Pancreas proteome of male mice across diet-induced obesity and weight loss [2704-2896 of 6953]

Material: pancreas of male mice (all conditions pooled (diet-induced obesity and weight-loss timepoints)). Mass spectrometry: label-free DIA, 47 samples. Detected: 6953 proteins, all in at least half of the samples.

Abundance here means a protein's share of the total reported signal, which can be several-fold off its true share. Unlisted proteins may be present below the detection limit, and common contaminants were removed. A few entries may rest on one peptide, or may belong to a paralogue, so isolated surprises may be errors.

| rank | gene | protein name | abundance (ppm) | found in |
| --- | --- | --- | --- | --- |
| 2704 | Ube2v2 | Ubiquitin-conjugating enzyme E2 variant 2 | 22 | 47/47 |
| 2705 | Tmem238 | Transmembrane protein 238 | 21 | 47/47 |
| 2706 | Fkbp8 | Peptidyl-prolyl cis-trans isomerase FKBP8 | 21 | 47/47 |
| 2707 | Dr1 | Protein Dr1 | 21 | 47/47 |
| 2708 | Tex2 | Testis-expressed protein 2 | 21 | 47/47 |
| 2709 | Nfu1 | NFU1 iron-sulfur cluster scaffold homolog, mitochondrial | 21 | 47/47 |
| 2710 | Clpb | Mitochondrial disaggregase | 21 | 47/47 |
| 2711 | Ppp5c | Serine/threonine-protein phosphatase 5 | 21 | 47/47 |
| 2712 | Gng7 | Guanine nucleotide-binding protein G(I)/G(S)/G(O) subunit gamma-7 | 21 | 47/47 |
| 2713 | Wdr37 | WD repeat-containing protein 37 | 21 | 47/47 |
| 2714 | Stam | Signal transducing adapter molecule 1 | 21 | 47/47 |
| 2715 | Pnn | Pinin | 21 | 47/47 |
| 2716 | Skt | Sickle tail protein | 21 | 47/47 |
| 2717 | Sun1 | SUN domain-containing protein 1 | 21 | 47/47 |
| 2718 | Ppan | Suppressor of SWI4 1 homolog | 21 | 47/47 |
| 2719 | Sgpp1 | Sphingosine-1-phosphate phosphatase 1 | 21 | 47/47 |
| 2720 | C4b | Complement C4-B | 21 | 47/47 |
| 2721 | Mrpl47 | Large ribosomal subunit protein uL29m | 21 | 47/47 |
| 2722 | Fcsk | L-fucose kinase | 21 | 47/47 |
| 2723 | Abhd12 | Lysophosphatidylserine lipase ABHD12 | 21 | 47/47 |
| 2724 | Rhot2 | Mitochondrial Rho GTPase 2 | 21 | 47/47 |
| 2725 | Sirt5 | NAD-dependent protein deacylase sirtuin-5, mitochondrial | 21 | 47/47 |
| 2726 | Rnf114 | E3 ubiquitin-protein ligase RNF114 | 21 | 47/47 |
| 2727 | Clns1a | Methylosome subunit pICln | 21 | 47/47 |
| 2728 | Ddx18 | ATP-dependent RNA helicase DDX18 | 21 | 47/47 |
| 2729 | Sf3a2 | Splicing factor 3A subunit 2 | 21 | 47/47 |
| 2730 | Znrd2 | Protein ZNRD2 | 21 | 47/47 |
| 2731 | Ago1 | Protein argonaute-1 | 21 | 47/47 |
| 2732 | Acss1 | Acetyl-coenzyme A synthetase 2-like, mitochondrial | 21 | 47/47 |
| 2733 | Ndrg3 | Protein NDRG3 | 21 | 47/47 |
| 2734 | Arxes1/Arxes2 | Adipocyte-related X-chromosome expressed sequence 1 | 21 | 47/47 |
| 2735 | Ubap2l | Ubiquitin-associated protein 2-like | 21 | 47/47 |
| 2736 | Esyt2 | Extended synaptotagmin-2 | 21 | 47/47 |
| 2737 | Clcn6 | H(+)/Cl(-) exchange transporter 6 | 21 | 24/47 |
| 2738 | Cldn10 | Claudin-10 | 21 | 47/47 |
| 2739 | Aprt | Adenine phosphoribosyltransferase | 21 | 47/47 |
| 2740 | Agpat3 | 1-acyl-sn-glycerol-3-phosphate acyltransferase gamma | 21 | 47/47 |
| 2741 | Srsf5 | Serine/arginine-rich splicing factor 5 | 21 | 47/47 |
| 2742 | Rpia | Ribose-5-phosphate isomerase | 21 | 47/47 |
| 2743 | Naa10 | N-alpha-acetyltransferase 10 | 21 | 47/47 |
| 2744 | Aebp1 | Adipocyte enhancer-binding protein 1 | 21 | 47/47 |
| 2745 | Rock1 | Rho-associated protein kinase 1 | 21 | 47/47 |
| 2746 | Hspbp1 | Hsp70-binding protein 1 | 21 | 47/47 |
| 2747 | Naa35 | N-alpha-acetyltransferase 35, NatC auxiliary subunit | 21 | 47/47 |
| 2748 | Slc44a3 | Choline transporter-like protein 3 | 21 | 47/47 |
| 2749 | Cert1 | Ceramide transfer protein | 21 | 47/47 |
| 2750 | Xpnpep3 | Xaa-Pro aminopeptidase 3 | 21 | 47/47 |
| 2751 | Tbc1d17 | TBC1 domain family member 17 | 21 | 47/47 |
| 2752 | Gdpgp1 | GDP-D-glucose phosphorylase 1 | 21 | 47/47 |
| 2753 | Naa25 | N-alpha-acetyltransferase 25, NatB auxiliary subunit | 21 | 47/47 |
| 2754 | Prpsap2 | Phosphoribosyl pyrophosphate synthase-associated protein 2 | 21 | 47/47 |
| 2755 | Cybc1 | Cytochrome b-245 chaperone 1 | 21 | 47/47 |
| 2756 | Dtnb | Dystrobrevin beta | 21 | 47/47 |
| 2757 | Saysd1 | SAYSvFN domain-containing protein 1 | 21 | 47/47 |
| 2758 | Cul2 | Cullin-2 | 21 | 47/47 |
| 2759 | Mmaa | Methylmalonic aciduria type A homolog, mitochondrial | 21 | 47/47 |
| 2760 | Bag5 | BAG family molecular chaperone regulator 5 | 21 | 47/47 |
| 2761 | Rnmt | mRNA cap guanine-N(7) methyltransferase | 21 | 47/47 |
| 2762 | Tra2a | Transformer-2 protein homolog alpha | 21 | 47/47 |
| 2763 | Mtch1 | Mitochondrial carrier homolog 1 | 21 | 47/47 |
| 2764 | Mpp1 | 55 kDa erythrocyte membrane protein | 21 | 47/47 |
| 2765 | Idi1 | Isopentenyl-diphosphate Delta-isomerase 1 | 21 | 47/47 |
| 2766 | Rint1 | RAD50-interacting protein 1 | 21 | 47/47 |
| 2767 | Arfrp1 | ADP-ribosylation factor-related protein 1 | 21 | 47/47 |
| 2768 | Irgm1 | Immunity-related GTPase family M protein 1 | 21 | 47/47 |
| 2769 | Fdx1 | Adrenodoxin, mitochondrial | 21 | 47/47 |
| 2770 | Hsd17b4 | Peroxisomal multifunctional enzyme type 2 | 21 | 47/47 |
| 2771 | Chd4 | Chromodomain-helicase-DNA-binding protein 4 | 21 | 47/47 |
| 2772 | Golga7 | Golgin subfamily A member 7 | 21 | 47/47 |
| 2773 | Isca2 | Iron-sulfur cluster assembly 2 homolog, mitochondrial | 20 | 47/47 |
| 2774 | Esrp1 | Epithelial splicing regulatory protein 1 | 20 | 47/47 |
| 2775 | Lman2l | VIP36-like protein | 20 | 47/47 |
| 2776 | Abcd3 | ATP-binding cassette sub-family D member 3 | 20 | 47/47 |
| 2777 | Gtpbp4 | GTP-binding protein 4 | 20 | 47/47 |
| 2778 | Ndrg2 | Protein NDRG2 | 20 | 47/47 |
| 2779 | Rac2 | Ras-related C3 botulinum toxin substrate 2 | 20 | 47/47 |
| 2780 | Acy3 | N-acyl-aromatic-L-amino acid amidohydrolase (carboxylate-forming) | 20 | 47/47 |
| 2781 | Xirp2 | Xin actin-binding repeat-containing protein 2 | 20 | 47/47 |
| 2782 | Cops7b | COP9 signalosome complex subunit 7b | 20 | 47/47 |
| 2783 | Mcu | Calcium uniporter protein, mitochondrial | 20 | 47/47 |
| 2784 | Hectd1 | E3 ubiquitin-protein ligase HECTD1 | 20 | 47/47 |
| 2785 | Stat3 | Signal transducer and activator of transcription 3 | 20 | 47/47 |
| 2786 | Fam136a | Protein FAM136A | 20 | 47/47 |
| 2787 | Ipo9 | Importin-9 | 20 | 47/47 |
| 2788 | Erg28 | Ergosterol biosynthetic protein 28 homolog | 20 | 47/47 |
| 2789 | Txndc11 | Thioredoxin domain-containing protein 11 | 20 | 47/47 |
| 2790 | Aip | AH receptor-interacting protein | 20 | 47/47 |
| 2791 | Fbxo6 | F-box only protein 6 | 20 | 47/47 |
| 2792 | Nat10 | RNA cytidine acetyltransferase | 20 | 47/47 |
| 2793 | Soat2 | Sterol O-acyltransferase 2 | 20 | 47/47 |
| 2794 | Znf598 | E3 ubiquitin-protein ligase ZNF598 | 20 | 47/47 |
| 2795 | Arhgef7 | Rho guanine nucleotide exchange factor 7 | 20 | 47/47 |
| 2796 | Ccm2 | Cerebral cavernous malformations protein 2 homolog | 20 | 47/47 |
| 2797 | Fads6 | Fatty acid desaturase 6 | 20 | 47/47 |
| 2798 | Tamm41 | Phosphatidate cytidylyltransferase, mitochondrial | 20 | 47/47 |
| 2799 | Ube4a | Ubiquitin conjugation factor E4 A | 20 | 47/47 |
| 2800 | Sh3glb1 | Endophilin-B1 | 20 | 47/47 |
| 2801 | Tpd52l1 | Tumor protein D53 | 20 | 47/47 |
| 2802 | Gripap1 | GRIP1-associated protein 1 | 20 | 47/47 |
| 2803 | mt-Co3 | Cytochrome c oxidase subunit 3 | 20 | 47/47 |
| 2804 | Pcyox1l | Prenylcysteine oxidase 1-like | 20 | 47/47 |
| 2805 | Dhx30 | ATP-dependent RNA helicase DHX30 | 20 | 47/47 |
| 2806 | Obscn | Obscurin | 20 | 38/47 |
| 2807 | Eef2k | Eukaryotic elongation factor 2 kinase | 20 | 47/47 |
| 2808 | Dctn4 | Dynactin subunit 4 | 20 | 47/47 |
| 2809 | Trappc1 | Trafficking protein particle complex subunit 1 | 20 | 47/47 |
| 2810 | Ca5b | Carbonic anhydrase 5B, mitochondrial | 20 | 47/47 |
| 2811 | Txnrd2 | Thioredoxin reductase 2, mitochondrial | 20 | 47/47 |
| 2812 | Slc16a7 | Monocarboxylate transporter 2 | 20 | 47/47 |
| 2813 | Sco2 | Protein SCO2 homolog, mitochondrial | 20 | 47/47 |
| 2814 | Dimt1 | Dimethyladenosine transferase | 20 | 47/47 |
| 2815 | Trmt112 | Multifunctional methyltransferase subunit TRM112-like protein | 20 | 47/47 |
| 2816 | Pwp1 | Periodic tryptophan protein 1 homolog | 20 | 47/47 |
| 2817 | Nadk2 | NAD kinase 2, mitochondrial | 20 | 47/47 |
| 2818 | Igf2r | Cation-independent mannose-6-phosphate receptor | 20 | 47/47 |
| 2819 | Ndufaf3 | NADH dehydrogenase [ubiquinone] 1 alpha subcomplex assembly factor 3 | 20 | 47/47 |
| 2820 | Mrps18b | Small ribosomal subunit protein mS40 | 20 | 47/47 |
| 2821 | Edc4 | Enhancer of mRNA-decapping protein 4 | 20 | 47/47 |
| 2822 | Retreg1 | Reticulophagy regulator 1 | 20 | 47/47 |
| 2823 | Itch | E3 ubiquitin-protein ligase Itchy | 20 | 47/47 |
| 2824 | Nudt16 | U8 snoRNA-decapping enzyme | 20 | 47/47 |
| 2825 | Nadk | NAD kinase | 20 | 47/47 |
| 2826 | Adprh | ADP-ribosylhydrolase ARH1 | 20 | 47/47 |
| 2827 | Ifi204 | Interferon-activable protein 204 | 20 | 47/47 |
| 2828 | Tmem230 | Transmembrane protein 230 | 20 | 47/47 |
| 2829 | Scn11a | Sodium channel protein type 11 subunit alpha | 20 | 47/47 |
| 2830 | Wdr46 | WD repeat-containing protein 46 | 20 | 47/47 |
| 2831 | Reep5 | Receptor expression-enhancing protein 5 | 20 | 47/47 |
| 2832 | Man2b1 | Lysosomal alpha-mannosidase | 20 | 47/47 |
| 2833 | Rela | Transcription factor p65 | 20 | 47/47 |
| 2834 | Aox3 | Aldehyde oxidase 3 | 20 | 47/47 |
| 2835 | Osbpl2 | Oxysterol-binding protein-related protein 2 | 20 | 47/47 |
| 2836 | Isoc2a | Isochorismatase domain-containing protein 2A | 20 | 47/47 |
| 2837 | Zyx | Zyxin | 20 | 47/47 |
| 2838 | Trappc2l | Trafficking protein particle complex subunit 2-like protein | 20 | 47/47 |
| 2839 | Stk25 | Serine/threonine-protein kinase 25 | 20 | 47/47 |
| 2840 | Cstf2t | Cleavage stimulation factor subunit 2 tau variant | 20 | 47/47 |
| 2841 | Gsk3a | Glycogen synthase kinase-3 alpha | 20 | 47/47 |
| 2842 | Itfg1 | T-cell immunomodulatory protein | 20 | 47/47 |
| 2843 | Atxn7l3b | Ataxin-7-like protein 3B | 20 | 45/47 |
| 2844 | Ckap5 | Cytoskeleton-associated protein 5 | 20 | 47/47 |
| 2845 | Cog2 | Conserved oligomeric Golgi complex subunit 2 | 19 | 47/47 |
| 2846 | Pgk2 | Phosphoglycerate kinase 2 | 19 | 47/47 |
| 2847 | Dis3 | Exosome complex exonuclease RRP44 | 19 | 47/47 |
| 2848 | Rnaset2a/Rnaset2b | Ribonuclease T2-A | 19 | 47/47 |
| 2849 | Creg1 | Protein CREG1 | 19 | 47/47 |
| 2850 | Sap18 | Histone deacetylase complex subunit SAP18 | 19 | 47/47 |
| 2851 | Washc4 | WASH complex subunit 4 | 19 | 47/47 |
| 2852 | Dym | Dymeclin | 19 | 47/47 |
| 2853 | Bcl2l13 | Bcl-2-like protein 13 | 19 | 47/47 |
| 2854 | Kdelr2 | ER lumen protein-retaining receptor 2 | 19 | 47/47 |
| 2855 | Tapt1 | Transmembrane anterior posterior transformation protein 1 | 19 | 47/47 |
| 2856 | Tiprl | TIP41-like protein | 19 | 47/47 |
| 2857 | P01644 | Ig kappa chain V-V region HP R16.7 | 19 | 47/47 |
| 2858 | Scyl2 | SCY1-like protein 2 | 19 | 47/47 |
| 2859 | Emg1 | Ribosomal RNA small subunit methyltransferase NEP1 | 19 | 47/47 |
| 2860 | Exoc4 | Exocyst complex component 4 | 19 | 47/47 |
| 2861 | Opa3 | Optic atrophy 3 protein homolog | 19 | 47/47 |
| 2862 | Qsox1 | Sulfhydryl oxidase 1 | 19 | 47/47 |
| 2863 | Dohh | Deoxyhypusine hydroxylase | 19 | 47/47 |
| 2864 | Lsm7 | U6 snRNA-associated Sm-like protein LSm7 | 19 | 47/47 |
| 2865 | Vil1 | Villin-1 | 19 | 47/47 |
| 2866 | Cnpy3 | Protein canopy homolog 3 | 19 | 47/47 |
| 2867 | P01741 | Ig heavy chain V region | 19 | 35/47 |
| 2868 | Ube2o | (E3-independent) E2 ubiquitin-conjugating enzyme UBE2O | 19 | 47/47 |
| 2869 | Cul4a | Cullin-4A | 19 | 47/47 |
| 2870 | Tmem219 | Insulin-like growth factor-binding protein 3 receptor | 19 | 47/47 |
| 2871 | Spint1 | Kunitz-type protease inhibitor 1 | 19 | 47/47 |
| 2872 | Reg3g | Regenerating islet-derived protein 3-gamma | 19 | 45/47 |
| 2873 | Hps1 | BLOC-3 complex member HPS1 | 19 | 47/47 |
| 2874 | Hsdl1 | Inactive hydroxysteroid dehydrogenase-like protein 1 | 19 | 47/47 |
| 2875 | Lyn | Tyrosine-protein kinase Lyn | 19 | 47/47 |
| 2876 | Cfl2 | Cofilin-2 | 19 | 47/47 |
| 2877 | Spart | Spartin | 19 | 47/47 |
| 2878 | Hook2 | Protein Hook homolog 2 | 19 | 47/47 |
| 2879 | Alg10b | Dol-P-Glc:Glc(2)Man(9)GlcNAc(2)-PP-Dol alpha-1,2-glucosyltransferase | 19 | 47/47 |
| 2880 | Trappc4 | Trafficking protein particle complex subunit 4 | 19 | 47/47 |
| 2881 | P01648 | Ig kappa chain V-V region HP 91A3 | 19 | 42/47 |
| 2882 | Appl1 | DCC-interacting protein 13-alpha | 19 | 47/47 |
| 2883 | Cbl | E3 ubiquitin-protein ligase CBL | 19 | 47/47 |
| 2884 | Plcl2 | Inactive phospholipase C-like protein 2 | 19 | 47/47 |
| 2885 | Ppp1r2 | Protein phosphatase inhibitor 2 | 19 | 47/47 |
| 2886 | Cog1 | Conserved oligomeric Golgi complex subunit 1 | 19 | 47/47 |
| 2887 | Epm2aip1 | EPM2A-interacting protein 1 | 19 | 47/47 |
| 2888 | Ckap4 | Cytoskeleton-associated protein 4 | 19 | 47/47 |
| 2889 | Rab3gap1 | Rab3 GTPase-activating protein catalytic subunit | 19 | 47/47 |
| 2890 | Q9D7E4 | UPF0449 protein C19orf25 homolog | 19 | 47/47 |
| 2891 | Casp8 | Caspase-8 | 19 | 47/47 |
| 2892 | Hypk | Huntingtin-interacting protein K | 19 | 47/47 |
| 2893 | Cherp | Calcium homeostasis endoplasmic reticulum protein | 19 | 47/47 |
| 2894 | Mfap4 | Microfibril-associated glycoprotein 4 | 19 | 47/47 |
| 2895 | Stat1 | Signal transducer and activator of transcription 1 | 19 | 47/47 |
| 2896 | Rabggtb | Geranylgeranyl transferase type-2 subunit beta | 19 | 47/47 |